stx18 (Syntaxin-18), Danio rerio

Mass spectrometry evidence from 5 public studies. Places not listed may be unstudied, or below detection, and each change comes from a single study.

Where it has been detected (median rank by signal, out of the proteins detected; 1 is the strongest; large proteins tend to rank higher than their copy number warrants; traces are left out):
- embryo	#2500 of 5700 (2 studies, 2400 to 2600)
- larval trunk	#3100 of 5700 (1 study)
- liver	#3000 of 5200 (1 study)
- PAC2 cells	#3500 of 6400 (1 study)